== Plasma metabolites after Zone 1 REBOA versus no REBOA in injured pigs, four hours after shock ==

Pigs with blast brain trauma, bilateral open femur fractures and hemorrhagic shock either had a REBOA balloon inflated in the descending thoracic aorta (Zone 1) for the final 30 minutes of shock or had no balloon. Zone 1 occlusion stops blood flow to the abdominal organs. Plasma drawn four hours after the end of shock was measured by negative-mode LC-MS.

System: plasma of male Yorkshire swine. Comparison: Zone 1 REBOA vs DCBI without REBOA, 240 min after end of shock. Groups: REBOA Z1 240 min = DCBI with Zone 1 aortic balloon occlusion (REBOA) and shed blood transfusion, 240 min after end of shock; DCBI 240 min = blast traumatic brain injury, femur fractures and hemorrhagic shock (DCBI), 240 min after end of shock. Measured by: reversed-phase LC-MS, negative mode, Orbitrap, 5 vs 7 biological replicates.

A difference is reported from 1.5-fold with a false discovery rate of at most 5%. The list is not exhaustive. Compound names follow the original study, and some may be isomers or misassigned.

Of 26 compounds tested, 5 were higher and none lower in “REBOA Z1 240 min” than in “DCBI 240 min”.

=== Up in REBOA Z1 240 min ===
Fumaric acid: 6x, q=0.0005; Malic acid: 3.9x, q=0.002; Succinic acid: 2.7x, q=0.02; Arabitol: 2.4x, q=0.002; 2-Oxoglutaric acid: 1.8x, q=0.003.

Fumarate, malate, succinate and 2-oxoglutarate all belong to the citric acid cycle. Four hours after shock they are still raised in the Zone 1 animals, which points to lasting mitochondrial dysfunction after ischemia of the gut, liver and kidneys.